Title: Ighv3-1 (Immunoglobulin heavy variable 3-1), Mus musculus

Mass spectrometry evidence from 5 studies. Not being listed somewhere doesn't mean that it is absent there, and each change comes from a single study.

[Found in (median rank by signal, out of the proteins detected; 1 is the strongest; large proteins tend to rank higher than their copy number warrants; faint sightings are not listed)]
blood plasma: #240 of 570 (4 studies, 180 to 420)
blood plasma (Mus musculus with Candida albicans): #210 of 300 (1 study)
cerebrospinal fluid: #1000 of 1800 (1 study)

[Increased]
blood plasma of C57BL/6 (Black) mice; 12 days after Trypanosoma brucei brucei infection vs before infection, in control Black mice: 4.7× (n=3)
blood plasma of haptoglobin-knockout mice; 12 days after Trypanosoma brucei brucei infection vs before infection, in haptoglobin-knockout mice: 11× (n=3)